CEP170 (Centrosomal protein 170), Sus scrofa

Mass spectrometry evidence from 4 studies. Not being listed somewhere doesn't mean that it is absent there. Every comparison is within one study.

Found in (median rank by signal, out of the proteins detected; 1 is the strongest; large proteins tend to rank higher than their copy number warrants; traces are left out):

- cerebral cortex [#1100 of 4600 (1 study)]
- caudate nucleus [#1500 of 5100 (1 study)]
- pituitary gland [#3400 of 6400 (1 study)]
- lung [#3700 of 6100 (1 study)]
- anterior pituitary cells [#4300 of 6400 (1 study)]